## Mus musculus Trpc1 – Short transient receptor potential channel 1 [Q61056]

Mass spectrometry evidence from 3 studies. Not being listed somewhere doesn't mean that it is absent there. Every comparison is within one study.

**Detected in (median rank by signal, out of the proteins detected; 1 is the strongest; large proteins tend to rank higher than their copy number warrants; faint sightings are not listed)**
- brain; no. 5400 of 9400 (1 study)
- embryonic fibroblasts; no. 5800 of 8800 (1 study)

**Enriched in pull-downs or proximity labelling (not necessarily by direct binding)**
- PSD95-TurboID in stratum radiatum vs control TurboID, in biotinylated proteins captured from hippocampal CA1 of mice: 2.9x (n=4)